## RHTO_04852 Peptide hydrolase, Rhodotorula toruloides [M7WVP9]

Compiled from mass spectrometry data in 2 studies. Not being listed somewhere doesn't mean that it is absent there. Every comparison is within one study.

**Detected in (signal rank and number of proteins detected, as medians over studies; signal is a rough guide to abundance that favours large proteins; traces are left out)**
* cultured cells; #1400 of 3000 (2 studies, 1300 to 1500)

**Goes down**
* 120 h stationary phase vs 48 h exponential phase [Rhodotorula toruloides cells grown on xylose in batch bioreactors]: 1.8-fold (n=3)
* 168 h late stationary phase vs 48 h exponential phase [Rhodotorula toruloides cells grown on xylose in batch bioreactors]: 2.1-fold (n=3)